# Saccharomyces cerevisiae SNX41 (Sorting nexin-41)

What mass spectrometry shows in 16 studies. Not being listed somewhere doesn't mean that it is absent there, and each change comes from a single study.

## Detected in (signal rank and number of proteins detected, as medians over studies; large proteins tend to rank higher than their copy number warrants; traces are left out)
cultured cells: rank 2400 of 3900 (7 studies, 1700 to 4000)

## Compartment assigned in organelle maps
endosome: yeast cells

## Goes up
tunicamycin (4 h) vs untreated, in rpn4 deletion cells [wild-type Saccharomyces cerevisiae cells grown in SCD medium]: quantified only in rpn4 tunicamycin 4 h (n=4)
nitrogen limitation (C/N 30) vs carbon limitation [Saccharomyces cerevisiae chemostat cultures at dilution rate 0.2 per hour]: 1.3x (n=2)
nitrogen limitation (C/N 50) vs carbon limitation [Saccharomyces cerevisiae chemostat cultures at dilution rate 0.2 per hour]: 1.5x (n=2)
2 h glycerol at 37°C vs glucose, wild type [Saccharomyces cerevisiae BY4741 cells]: 1.7x (n=4)
8 mM DTT (2 h) vs untreated [whole-cell homogenate of Saccharomyces cerevisiae (strain SSY122) cells grown in SCD medium]: 2.2x (n=3)
oleate vs glucose as carbon source [whole cells of Saccharomyces cerevisiae strain BY4741]: 3.2x (n=4)
37 °C vs 23 °C in wild type [mitochondria isolated from Saccharomyces cerevisiae YPH499 cells]: quantified only in WT 37 °C (n=4)

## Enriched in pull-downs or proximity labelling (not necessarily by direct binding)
HA-PUB1 WT pull-down vs background control pull-down [anti-HA pull-downs from Saccharomyces cerevisiae cell lysates]: 4x (n=5)
His-Hsc82 pull-down vs untagged strain pull-down [cobalt-affinity pull-downs from UV-irradiated Saccharomyces cerevisiae W303 cells]: 16x (n=3)

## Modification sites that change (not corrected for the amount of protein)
S188 phosphorylation (Q04053): 80 min (anaphase I) vs 50 min (metaphase I) after prophase I release [meiotic Saccharomyces cerevisiae SK1 GAL-NDT80 GAL4.ER cells synchronised by prophase I arrest and release]: 2.7x higher (n=2)
S472 phosphorylation (Q04053): nitrogen starvation vs exponential growth, wild type [Saccharomyces cerevisiae wild-type cells grown in synthetic dextrose complete medium]: 8.8x higher (n=6)
S503 phosphorylation (Q04053): nitrogen starvation vs exponential growth, wild type [Saccharomyces cerevisiae wild-type cells grown in synthetic dextrose complete medium]: 1.6x higher (n=6)